**Protein changes in differentiated USP7 heterozygous knockout versus wild-type SH-SY5Y cells**

USP7 is a deubiquitinase whose reduced dosage causes Hao-Fountain syndrome. SH-SY5Y neuroblastoma cells lacking one USP7 allele and wild-type cells were both placed in differentiation medium. Their whole-cell proteomes were then compared.

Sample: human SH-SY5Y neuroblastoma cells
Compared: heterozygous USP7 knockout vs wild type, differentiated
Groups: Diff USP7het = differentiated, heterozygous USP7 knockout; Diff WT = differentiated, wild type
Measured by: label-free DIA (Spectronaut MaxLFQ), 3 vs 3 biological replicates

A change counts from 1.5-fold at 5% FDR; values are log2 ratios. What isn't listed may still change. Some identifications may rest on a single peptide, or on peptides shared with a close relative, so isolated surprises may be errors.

Of 5608 proteins tested, 172 were higher and 131 lower in “Diff USP7het” than in “Diff WT”.

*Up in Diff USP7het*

| gene | description | log2 fold change | same direction in |
| --- | --- | --- | --- |
| ACADS | Short-chain specific acyl-CoA dehydrogenase, mitochondrial | +3.0 | 3/3 |
| SDC2 | Syndecan-2 | +2.8 | 3/3 |
| TAX1BP3 | Tax1-binding protein 3 | +2.7 | 3/3 |
| CD151 | CD151 antigen | +2.4 | 2/2 |
| YPEL5 | Protein yippee-like 5 | +2.4 | 3/3 |
| AASS | Alpha-aminoadipic semialdehyde synthase, mitochondrial | +2.4 | 3/3 |
| NEK3 | Serine/threonine-protein kinase Nek3 | +2.4 | 3/3 |
| ARHGAP42 | Rho GTPase-activating protein 42 | +2.2 | 3/3 |
| ITGA3 | Integrin alpha-3 | +2.1 | 3/3 |
| ACTG1 | Actin, cytoplasmic 2 | +2.0 | 3/3 |
| DMAC2L | ATP synthase subunit s, mitochondrial | +1.9 | 3/3 |
| PYGL | Glycogen phosphorylase, liver form | +1.9 | 3/3 |
| IGF2 | Insulin-like growth factor 2 | +1.8 | 3/3 |
| IFT52 | Intraflagellar transport protein 52 homolog | +1.8 | 3/3 |
| MKLN1 | Muskelin | +1.8 | 2/2 |
| NIN | Ninein | +1.8 | 3/3 |
| ROR2 | Tyrosine-protein kinase transmembrane receptor ROR2 | +1.7 | 3/3 |
| CCDC127 | Coiled-coil domain-containing protein 127 | +1.7 | 3/3 |
| ISLR | Immunoglobulin superfamily containing leucine-rich repeat protein | +1.7 | 3/3 |
| TXNDC15 | Thioredoxin domain-containing protein 15 | +1.7 | 3/3 |
| SH3BGRL2 | SH3 domain-binding glutamic acid-rich-like protein 2 | +1.7 | 3/3 |
| GPX8 | Probable glutathione peroxidase 8 | +1.7 | 3/3 |
| COQ7 | NADPH-dependent 3-demethoxyubiquinone 3-hydroxylase, mitochondrial | +1.6 | 3/3 |
| YAP1 | Transcriptional coactivator YAP1 | +1.6 | 3/3 |
| AHNAK | Neuroblast differentiation-associated protein AHNAK | +1.6 | 3/3 |
| IFT140 | Intraflagellar transport protein 140 homolog | +1.6 | 2/2 |
| ZNF655 | Zinc finger protein 655 | +1.6 | 3/3 |
| ERMP1 | Endoplasmic reticulum metallopeptidase 1 | +1.6 | 3/3 |
| RBM19 | Probable RNA-binding protein 19 | +1.5 | 3/3 |
| SHARPIN | Sharpin | +1.5 | 2/2 |
| RECK | Reversion-inducing cysteine-rich protein with Kazal motifs | +1.5 | 3/3 |
| CD9 | CD9 antigen | +1.5 | 3/3 |
| ITGA2 | Integrin alpha-2 | +1.5 | 3/3 |
| ARL6 | ADP-ribosylation factor-like protein 6 | +1.5 | 2/2 |
| ANXA4 | Annexin A4 | +1.5 | 3/3 |
| PIK3R2 | Phosphatidylinositol 3-kinase regulatory subunit beta | +1.4 | 3/3 |
| FKBP2 | Peptidyl-prolyl cis-trans isomerase FKBP2 | +1.4 | 3/3 |
| IGFBP5 | Insulin-like growth factor-binding protein 5 | +1.4 | 3/3 |
| CTH | Cystathionine gamma-lyase | +1.4 | 3/3 |
| NLGN3 | Neuroligin-3 | +1.4 | 3/3 |
| CDYL | Chromodomain Y-like protein | +1.4 | 3/3 |
| PALM3 | Paralemmin-3 | +1.3 | 3/3 |
| NDRG1 | Protein NDRG1 | +1.3 | 3/3 |
| SLC27A1 | Long-chain fatty acid transport protein 1 | +1.3 | 3/3 |
| SLC29A1 | Equilibrative nucleoside transporter 1 | +1.3 | 3/3 |
| DNAAF5 | Dynein axonemal assembly factor 5 | +1.3 | 3/3 |
| SDSL | Serine dehydratase-like | +1.3 | 3/3 |
| FCHSD1 | F-BAR and double SH3 domains protein 1 | +1.3 | 3/3 |
| NKTR | NK-tumor recognition protein | +1.3 | 3/3 |
| MRC2 | C-type mannose receptor 2 | +1.3 | 2/2 |
| RASA4B | Ras GTPase-activating protein 4B | +1.2 | 3/3 |
| MAPDA | N6-Methyl-AMP deaminase | +1.2 | 3/3 |
| FOXP4 | Forkhead box protein P4 | +1.2 | 3/3 |
| NFKB2 | Nuclear factor NF-kappa-B p100 subunit | +1.2 | 3/3 |
| ADAM22 | Disintegrin and metalloproteinase domain-containing protein 22 | +1.2 | 3/3 |
| FBLIM1 | Filamin-binding LIM protein 1 | +1.2 | 3/3 |
| TRIM16 | Tripartite motif-containing protein 16 | +1.2 | 3/3 |
| HEATR5B | HEAT repeat-containing protein 5B | +1.2 | 3/3 |
| SSH3 | Protein phosphatase Slingshot homolog 3 | +1.2 | 3/3 |
| SYNGR2 | Synaptogyrin-2 | +1.2 | 3/3 |
| OPN1SW | Short-wave-sensitive opsin 1 | +1.2 | 3/3 |
| GNG12 | Guanine nucleotide-binding protein G(I)/G(S)/G(O) subunit gamma-12 | +1.2 | 3/3 |
| IKBKB | Inhibitor of nuclear factor kappa-B kinase subunit beta | +1.2 | 3/3 |
| FAM221A | Protein FAM221A | +1.2 | 3/3 |
| UAP1 | UDP-N-acetylhexosamine pyrophosphorylase | +1.1 | 3/3 |
| DGCR8 | Microprocessor complex subunit DGCR8 | +1.1 | 3/3 |
| EPHB2 | Ephrin type-B receptor 2 | +1.1 | 3/3 |
| RFLNB | Refilin-B | +1.1 | 3/3 |
| PDE5A | cGMP-specific 3',5'-cyclic phosphodiesterase | +1.1 | 3/3 |
| C19orf25 | UPF0449 protein C19orf25 | +1.1 | 3/3 |
| SLC27A3 | Long-chain fatty acid transport protein 3 | +1.1 | 3/3 |
| VLDLR | Very low-density lipoprotein receptor | +1.1 | 3/3 |
| ITGAV | Integrin alpha-V | +1.1 | 3/3 |
| ITGA6 | Integrin alpha-6 | +1.0 | 3/3 |
| HOMER3 | Homer protein homolog 3 | +1.0 | 3/3 |
| ANXA2 | Annexin A2 | +1.0 | 3/3 |
| SNAP23 | Synaptosomal-associated protein 23 | +1.0 | 3/3 |
| DHRS7B | Dehydrogenase/reductase SDR family member 7B | +1.0 | 3/3 |
| MVP | Major vault protein | +1.0 | 3/3 |
| S100A11 | Protein S100-A11 | +1.0 | 3/3 |
| ARID3B | AT-rich interactive domain-containing protein 3B | +1.0 | 3/3 |
| MFF | Mitochondrial fission factor | +1.0 | 3/3 |
| CTNNBIP1 | Beta-catenin-interacting protein 1 | +1.0 | 3/3 |
| PON2 | Serum paraoxonase/arylesterase 2 | +1.0 | 3/3 |
| PRKACA | cAMP-dependent protein kinase catalytic subunit alpha | +1.0 | 3/3 |
| ODR4 | Protein odr-4 homolog | +0.9 | 3/3 |
| LIMS1 | LIM and senescent cell antigen-like-containing domain protein 1 | +0.9 | 3/3 |
| SDC1 | Syndecan-1 | +0.9 | 3/3 |
| CEP112 | Centrosomal protein of 112 kDa | +0.9 | 3/3 |
| PTGR1 | Prostaglandin reductase 1 | +0.9 | 3/3 |
| PLCD4 | 1-phosphatidylinositol 4,5-bisphosphate phosphodiesterase delta-4 | +0.9 | 3/3 |
| OPTN | Optineurin | +0.9 | 3/3 |
| SMOC1 | SPARC-related modular calcium-binding protein 1 | +0.9 | 3/3 |
| EHBP1L1 | EH domain-binding protein 1-like protein 1 | +0.9 | 3/3 |
| ARSA | Arylsulfatase A | +0.9 | 3/3 |
| ACTA2 | Actin, aortic smooth muscle | +0.9 | 3/3 |
| ADA | Isoform of P00813, Adenosine deaminase | +0.9 | 3/3 |
| MOXD1 | DBH-like monooxygenase protein 1 | +0.9 | 3/3 |
| PDLIM4 | PDZ and LIM domain protein 4 | +0.9 | 3/3 |
| GTF2A2 | Transcription initiation factor IIA subunit 2 | +0.9 | 3/3 |
| ERCC2 | General transcription and DNA repair factor IIH helicase subunit XPD | +0.9 | 3/3 |
| BRCC3 | Lys-63-specific deubiquitinase BRCC36 | +0.9 | 3/3 |
| APOL2 | Apolipoprotein L2 | +0.9 | 3/3 |
| ALKBH4 | Alpha-ketoglutarate-dependent dioxygenase alkB homolog 4 | +0.8 | 3/3 |
| RAP2B | Ras-related protein Rap-2b | +0.8 | 3/3 |
| BIN1 | Myc box-dependent-interacting protein 1 | +0.8 | 3/3 |
| TRIM13 | E3 ubiquitin-protein ligase TRIM13 | +0.8 | 3/3 |
| DICER1 | Endoribonuclease Dicer | +0.8 | 3/3 |
| NLGN2 | Neuroligin-2 | +0.8 | 3/3 |
| MED12 | Mediator of RNA polymerase II transcription subunit 12 | +0.8 | 3/3 |
| ATG7 | Ubiquitin-like modifier-activating enzyme ATG7 | +0.8 | 3/3 |
| GSTM3 | Glutathione S-transferase Mu 3 | +0.8 | 3/3 |
| CLCN7 | H(+)/Cl(-) exchange transporter 7 | +0.8 | 3/3 |
| AHCYL1 | S-adenosylhomocysteine hydrolase-like protein 1 | +0.8 | 3/3 |
| CCNY | Cyclin-Y | +0.8 | 3/3 |
| IQGAP3 | Ras GTPase-activating-like protein IQGAP3 | +0.8 | 3/3 |
| ELMO2 | Engulfment and cell motility protein 2 | +0.8 | 3/3 |
| VPS37C | Vacuolar protein sorting-associated protein 37C | +0.8 | 3/3 |
| PBX2 | Pre-B-cell leukemia transcription factor 2 | +0.8 | 3/3 |
| LSM3 | U6 snRNA-associated Sm-like protein LSm3 | +0.8 | 3/3 |
| QDPR | Dihydropteridine reductase | +0.8 | 3/3 |
| ITGA1 | Integrin alpha-1 | +0.8 | 3/3 |
| SPRYD4 | SPRY domain-containing protein 4 | +0.8 | 3/3 |
| CAST | Calpastatin | +0.8 | 3/3 |
| CNOT11 | CCR4-NOT transcription complex subunit 11 | +0.8 | 3/3 |
| PPP4C | Serine/threonine-protein phosphatase 4 catalytic subunit | +0.7 | 3/3 |
| RRAS | Ras-related protein R-Ras | +0.7 | 3/3 |
| IMP3 | U3 small nucleolar ribonucleoprotein protein IMP3 | +0.7 | 3/3 |
| KPNA1 | Importin subunit alpha-5 | +0.7 | 3/3 |
| LGALS3 | Galectin-3 | +0.7 | 3/3 |
| SVIL | Supervillin | +0.7 | 3/3 |
| PRPH | Peripherin | +0.7 | 3/3 |
| CUTA | Protein CutA | +0.7 | 3/3 |
| FLNB | Filamin-B | +0.7 | 3/3 |
| RALBP1 | RalA-binding protein 1 | +0.7 | 3/3 |
| LRCH4 | Leucine-rich repeat and calponin homology domain-containing protein 4 | +0.7 | 3/3 |
| GSN | Gelsolin | +0.7 | 3/3 |
| AGPAT1 | 1-acyl-sn-glycerol-3-phosphate acyltransferase alpha | +0.7 | 3/3 |
| RNPC3 | RNA-binding region-containing protein 3 | +0.7 | 3/3 |
| MOSPD2 | Motile sperm domain-containing protein 2 | +0.7 | 3/3 |
| PPM1F | Protein phosphatase 1F | +0.7 | 3/3 |
| ENOPH1 | Enolase-phosphatase E1 | +0.7 | 3/3 |
| FLNC | Filamin-C | +0.7 | 3/3 |
| CEP44 | Centrosomal protein of 44 kDa | +0.7 | 3/3 |
| ANTXR1 | Anthrax toxin receptor 1 | +0.7 | 3/3 |
| VIM | Vimentin | +0.7 | 3/3 |
| LMNA | Prelamin-A/C | +0.7 | 3/3 |
| COX7A2 | Cytochrome c oxidase subunit 7A2, mitochondrial | +0.7 | 3/3 |
| VPS35L | VPS35 endosomal protein-sorting factor-like | +0.7 | 3/3 |
| ABHD11 | sn-1-specific diacylglycerol lipase ABHD11 | +0.7 | 3/3 |
| FIS1 | Mitochondrial fission 1 protein | +0.6 | 3/3 |
| SORBS3 | Vinexin | +0.6 | 3/3 |
| RPP30 | Ribonuclease P protein subunit p30 | +0.6 | 3/3 |
| SMC5 | Structural maintenance of chromosomes protein 5 | +0.6 | 3/3 |
| DPP7 | Dipeptidyl peptidase 2 | +0.6 | 3/3 |
| STX4 | Syntaxin-4 | +0.6 | 3/3 |
| IGF1R | Insulin-like growth factor 1 receptor | +0.6 | 3/3 |
| ATP1B3 | Sodium/potassium-transporting ATPase subunit beta-3 | +0.6 | 3/3 |
| PTPRA | Receptor-type tyrosine-protein phosphatase alpha | +0.6 | 3/3 |
| TGM2 | Protein-glutamine gamma-glutamyltransferase 2 | +0.6 | 3/3 |
| PMM1 | Phosphomannomutase 1 | +0.6 | 3/3 |
| TXNRD2 | Thioredoxin reductase 2, mitochondrial | +0.6 | 3/3 |
| NQO2 | Ribosyldihydronicotinamide dehydrogenase [quinone] | +0.6 | 3/3 |
| PPWD1 | Peptidylprolyl isomerase domain and WD repeat-containing protein 1 | +0.6 | 3/3 |
| NAGA | Alpha-N-acetylgalactosaminidase | +0.6 | 3/3 |
| EGFR | Epidermal growth factor receptor | +0.6 | 3/3 |
| POLR2L | DNA-directed RNA polymerases I, II, and III subunit RPABC5 | +0.6 | 3/3 |
| SEPTIN8 | Septin-8 | +0.6 | 3/3 |
| DHRS1 | Dehydrogenase/reductase SDR family member 1 | +0.6 | 3/3 |
| GNB4 | Guanine nucleotide-binding protein subunit beta-4 | +0.6 | 3/3 |
| RIMOC1 | RAB7A-interacting MON1-CCZ1 complex subunit 1 | +0.6 | 3/3 |
| ERI3 | Isoform of O43414, ERI1 exoribonuclease 3 | +0.6 | 3/3 |

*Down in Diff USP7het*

| symbol | description | log2 fold change | same direction in |
| --- | --- | --- | --- |
| BASP1 | Brain acid soluble protein 1 | -5.3 | 2/2 |
| PLIN2 | Perilipin-2 | -2.9 | 2/2 |
| CPLX1 | Complexin-1 | -2.4 | 2/2 |
| UBE2B | Ubiquitin-conjugating enzyme E2 B | -2.1 | 2/2 |
| UBE2A | Ubiquitin-conjugating enzyme E2 A | -2.1 | 3/3 |
| FAM32A | Protein FAM32A | -2.0 | 2/2 |
| REM2 | GTP-binding protein REM 2 | -1.9 | 2/2 |
| CHRM3 | Muscarinic acetylcholine receptor M3 | -1.8 | 3/3 |
| IL17RD | Interleukin-17 receptor D | -1.7 | 3/3 |
| NAPB | Beta-soluble NSF attachment protein | -1.6 | 3/3 |
| GDAP1L1 | Ganglioside-induced differentiation-associated protein 1-like 1 | -1.6 | 3/3 |
| DDC | Aromatic-L-amino-acid decarboxylase | -1.6 | 3/3 |
| SF3B5 | Splicing factor 3B subunit 5 | -1.6 | 3/3 |
| CRABP2 | Cellular retinoic acid-binding protein 2 | -1.4 | 3/3 |
| ELOVL5 | Very long chain fatty acid elongase 5 | -1.4 | 3/3 |
| NEFL | Neurofilament light polypeptide | -1.4 | 3/3 |
| USP7 | Ubiquitin carboxyl-terminal hydrolase 7 | -1.3 | 3/3 |
| ING1 | Inhibitor of growth protein 1 | -1.2 | 3/3 |
| SYN1 | Synapsin-1 | -1.2 | 3/3 |
| TIMP2 | Metalloproteinase inhibitor 2 | -1.2 | 3/3 |
| DCX | Neuronal migration protein doublecortin | -1.2 | 3/3 |
| SAP30 | Histone deacetylase complex subunit SAP30 | -1.2 | 2/2 |
| NFASC | Neurofascin | -1.2 | 3/3 |
| CBS | Cystathionine beta-synthase | -1.2 | 3/3 |
| SH3BP5L | SH3 domain-binding protein 5-like | -1.2 | 2/2 |
| CPE | Carboxypeptidase E | -1.2 | 3/3 |
| HSPA2 | Heat shock-related 70 kDa protein 2 | -1.2 | 3/3 |
| CTNNA2 | Catenin alpha-2 | -1.1 | 3/3 |
| DGLUCY | D-glutamate cyclase, mitochondrial | -1.1 | 3/3 |
| NOVA2 | RNA-binding protein Nova-2 | -1.1 | 3/3 |
| TMEM119 | Transmembrane protein 119 | -1.1 | 2/2 |
| UBE2S | Ubiquitin-conjugating enzyme E2 S | -1.1 | 3/3 |
| UTP4 | U3 small nucleolar RNA-associated protein 4 homolog | -1.1 | 2/2 |
| PTPRS | Receptor-type tyrosine-protein phosphatase S | -1.1 | 3/3 |
| SV2A | Synaptic vesicle glycoprotein 2A | -1.1 | 3/3 |
| CRABP1 | Cellular retinoic acid-binding protein 1 | -1.1 | 3/3 |
| LSM1 | U6 snRNA-associated Sm-like protein LSm1 | -1.1 | 3/3 |
| LMAN2L | VIP36-like protein | -1.1 | 3/3 |
| ANK2 | Ankyrin-2 | -1.1 | 3/3 |
| UBE2D1/UBE2D4 | Ubiquitin-conjugating enzyme E2 D1 | -1.0 | 2/2 |
| GAL | Galanin peptides | -1.0 | 3/3 |
| SCG3 | Secretogranin-3 | -1.0 | 3/3 |
| PNP | Purine nucleoside phosphorylase | -1.0 | 3/3 |
| RAB27B | Ras-related protein Rab-27B | -1.0 | 3/3 |
| DBH | Dopamine beta-hydroxylase | -1.0 | 3/3 |
| NEFM | Neurofilament medium polypeptide | -1.0 | 3/3 |
| PIN4 | Peptidyl-prolyl cis-trans isomerase NIMA-interacting 4 | -1.0 | 3/3 |
| H2AZ1/H2AZ2 | Histone H2A.Z | -1.0 | 3/3 |
| VGF | Neurosecretory protein VGF | -0.9 | 3/3 |
| PEA15 | Astrocytic phosphoprotein PEA-15 | -0.9 | 3/3 |
| FAU | Ubiquitin-like FUBI-ribosomal protein eS30 fusion protein | -0.9 | 3/3 |
| RFTN1 | Raftlin | -0.9 | 3/3 |
| SH3PXD2A | SH3 and PX domain-containing protein 2A | -0.9 | 3/3 |
| NCOA7 | Nuclear receptor coactivator 7 | -0.9 | 3/3 |
| CBX1 | Chromobox protein homolog 1 | -0.9 | 3/3 |
| ATP1A3 | Sodium/potassium-transporting ATPase subunit alpha-3 | -0.9 | 3/3 |
| TMA7B/TMA7 | Translation machinery-associated protein 7B | -0.9 | 3/3 |
| XPR1 | Solute carrier family 53 member 1 | -0.9 | 3/3 |
| MAP2 | Microtubule-associated protein 2 | -0.9 | 3/3 |
| LSM4 | U6 snRNA-associated Sm-like protein LSm4 | -0.8 | 3/3 |
| PCSK1N | ProSAAS | -0.8 | 3/3 |
| TERF2 | Telomeric repeat-binding factor 2 | -0.8 | 3/3 |
| ORC2 | Origin recognition complex subunit 2 | -0.8 | 3/3 |
| MLLT11 | Protein AF1q | -0.8 | 3/3 |
| HSPA4L | Heat shock 70 kDa protein 4L | -0.8 | 3/3 |
| CKB | Creatine kinase B-type | -0.8 | 3/3 |
| H2BC12/H2BC12L/H2BC5/… | Histone H2B type 1-K | -0.8 | 3/3 |
| NOP16 | Nucleolar protein 16 | -0.8 | 3/3 |
| PDLIM7 | PDZ and LIM domain protein 7 | -0.8 | 3/3 |
| CISD2 | CDGSH iron-sulfur domain-containing protein 2 | -0.8 | 3/3 |
| CRMP1 | Dihydropyrimidinase-related protein 1 | -0.8 | 3/3 |
| LGALS3BP | Galectin-3-binding protein | -0.8 | 3/3 |
| ALK | ALK tyrosine kinase receptor | -0.8 | 3/3 |
| TFAP2B | Transcription factor AP-2-beta | -0.8 | 2/2 |
| TMOD1 | Tropomodulin-1 | -0.8 | 3/3 |
| MAPT | Microtubule-associated protein tau | -0.8 | 3/3 |
| RPF2 | Ribosome production factor 2 homolog | -0.8 | 3/3 |
| STAT1 | Signal transducer and activator of transcription 1-alpha/beta | -0.8 | 3/3 |
| RBM3 | RNA-binding protein 3 | -0.8 | 3/3 |
| FEN1 | Flap endonuclease 1 | -0.8 | 3/3 |
| MRPL1 | Large ribosomal subunit protein uL1m | -0.8 | 3/3 |
| NCAM1 | Neural cell adhesion molecule 1 | -0.7 | 3/3 |
| KIF1A | Kinesin-like protein KIF1A | -0.7 | 3/3 |
| SCG2 | Secretogranin-2 | -0.7 | 3/3 |
| TMSB4X | Thymosin beta-4 | -0.7 | 3/3 |
| CHGB | Secretogranin-1 | -0.7 | 3/3 |
| STAU2 | Double-stranded RNA-binding protein Staufen homolog 2 | -0.7 | 3/3 |
| BTF3 | Transcription factor BTF3 | -0.7 | 3/3 |
| ALCAM | CD166 antigen | -0.7 | 3/3 |
| TENM4 | Teneurin-4 | -0.7 | 3/3 |
| DIAPH1 | Protein diaphanous homolog 1 | -0.7 | 3/3 |
| SNAP25 | Synaptosomal-associated protein 25 | -0.7 | 3/3 |
| GPRIN1 | G protein-regulated inducer of neurite outgrowth 1 | -0.7 | 3/3 |
| KIF21A | Kinesin-like protein KIF21A | -0.7 | 3/3 |
| INA | Alpha-internexin | -0.7 | 3/3 |
| LETM2 | LETM1 domain-containing protein LETM2, mitochondrial | -0.7 | 2/2 |
| UBE2T | Ubiquitin-conjugating enzyme E2 T | -0.7 | 3/3 |
| SGTA | Small glutamine-rich tetratricopeptide repeat-containing protein alpha | -0.7 | 3/3 |
| KHDRBS3 | KH domain-containing, RNA-binding, signal transduction-associated protein 3 | -0.7 | 3/3 |
| ZC2HC1A | Zinc finger C2HC domain-containing protein 1A | -0.7 | 3/3 |
| RPS6KA5 | Ribosomal protein S6 kinase alpha-5 | -0.7 | 3/3 |
| IRF2BP2 | Interferon regulatory factor 2-binding protein 2 | -0.7 | 3/3 |
| KIF5C | Kinesin heavy chain isoform 5C | -0.7 | 3/3 |
| BRMS1L | Breast cancer metastasis-suppressor 1-like protein | -0.7 | 3/3 |
| MTDH | Protein LYRIC | -0.7 | 3/3 |
| MCM4 | DNA replication licensing factor MCM4 | -0.7 | 3/3 |
| EEF1A2 | Elongation factor 1-alpha 2 | -0.7 | 3/3 |
| MDC1 | Mediator of DNA damage checkpoint protein 1 | -0.7 | 3/3 |
| CELF3 | CUGBP Elav-like family member 3 | -0.7 | 3/3 |
| CHAF1B | Chromatin assembly factor 1 subunit B | -0.6 | 3/3 |
| KIF3B | Kinesin-like protein KIF3B | -0.6 | 3/3 |
| EIF3M | Eukaryotic translation initiation factor 3 subunit M | -0.6 | 3/3 |
| SRBD1 | S1 RNA-binding domain-containing protein 1 | -0.6 | 3/3 |
| UPF2 | Regulator of nonsense transcripts 2 | -0.6 | 3/3 |
| HNRNPAB | Heterogeneous nuclear ribonucleoprotein A/B | -0.6 | 3/3 |
| BCAT1 | Branched-chain-amino-acid aminotransferase, cytosolic | -0.6 | 3/3 |
| TES | Testin | -0.6 | 3/3 |
| PCLAF | PCNA-associated factor | -0.6 | 3/3 |
| HNRNPA0 | Heterogeneous nuclear ribonucleoprotein A0 | -0.6 | 3/3 |
| FASTKD2 | FAST kinase domain-containing protein 2, mitochondrial | -0.6 | 3/3 |
| A0A6Q8PF18 | readthrough, Tripartite motif-containing protein 2 | -0.6 | 3/3 |
| H2AC4/H2AC11/H2AC7/… | Histone H2A type 1-B/E | -0.6 | 3/3 |
| CHLSN | Protein cholesin | -0.6 | 3/3 |
| CKMT1A | Creatine kinase U-type, mitochondrial | -0.6 | 3/3 |
| MRPL58 | Large ribosomal subunit protein mL62 | -0.6 | 3/3 |
| HMGB1 | High mobility group protein B1 | -0.6 | 3/3 |
| LUC7L2 | Putative RNA-binding protein Luc7-like 2 | -0.6 | 3/3 |
| DEK | Protein DEK | -0.6 | 3/3 |
| CYP26B1 | Cytochrome P450 26B1 | -0.6 | 3/3 |
| RPL17 | Large ribosomal subunit protein uL22 | -0.6 | 3/3 |
| TAGLN3 | Transgelin-3 | -0.6 | 3/3 |

In heterozygous cells, neuronal proteins are lower, including BASP1 (about 39-fold), doublecortin, synapsin-1, MAP2, neurofilament L and complexin-1. YAP1, AHNAK and CD151 are higher; in wild-type cells these proteins fall during differentiation. Together this suggests less complete differentiation, though the line is a single clone.